**Rattus norvegicus Cops7b (COP9 signalosome subunit 7B)**

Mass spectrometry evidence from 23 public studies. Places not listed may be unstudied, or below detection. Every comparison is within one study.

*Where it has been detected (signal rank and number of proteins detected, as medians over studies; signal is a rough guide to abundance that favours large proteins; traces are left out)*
- primitive heart tube [no. 1500 of 7100 (1 study)]
- heart primordium [no. 1600 of 7200 (1 study)]
- PC12 cells [no. 1200 of 3900 (1 study)]
- spermatids [no. 1500 of 4200 (1 study)]
- spermatocytes [no. 1700 of 4300 (1 study)]
- hippocampus [no. 2400 of 8000 (3 studies, 1700 to 3500)]
- INS-1E cells [no. 3500 of 10000 (1 study)]
- cultured neuronal cells [no. 2800 of 6300 (1 study)]
- cardiomyocytes [no. 2300 of 4000 (1 study)]
- trigeminal ganglion [no. 2500 of 4800 (1 study)]
- RCS cells [no. 2100 of 3400 (1 study)]
- cortical neurons [no. 2500 of 4700 (1 study)]
- cerebral cortex [no. 2400 of 3900 (1 study)]
- frontal cortex [no. 2700 of 4800 (1 study)]
- Sertoli cells [no. 2600 of 4400 (1 study)]
- thymus [no. 2500 of 3800 (1 study)]
- testis [no. 3000 of 5600 (1 study)]
- bone marrow mesenchymal stromal cells [no. 3700 of 7300 (1 study)]
- cerebellar white matter [no. 3200 of 4900 (1 study)]
- cerebellum molecular layer [no. 3400 of 5100 (1 study)]
- neurointermediate lobe of pituitary [no. 4100 of 7300 (2 studies, 3700 to 4500)]
- right atrium [no. 3700 of 5700 (1 study)]
- spinal cord [no. 4500 of 6700 (2 studies, 4100 to 4800)]

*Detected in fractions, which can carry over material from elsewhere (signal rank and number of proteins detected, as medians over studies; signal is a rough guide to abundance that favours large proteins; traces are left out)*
- INS-1E cells, cytoplasm [no. 1800 of 6800 (1 study)]

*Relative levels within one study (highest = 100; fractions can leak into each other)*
- fractions of INS-1E cells: cytoplasm 100, whole 35, membranes 5, nucleus 2

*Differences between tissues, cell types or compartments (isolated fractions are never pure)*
- Rattus norvegicus INS-1E cells | cytoplasm vs total lysate | 1.8x higher (n=3)
- Rattus norvegicus INS-1E cells | membrane fraction vs total lysate | 8.1x lower (n=3)
- Rattus norvegicus INS-1E cells | nucleus vs total lysate | 17x lower (n=3)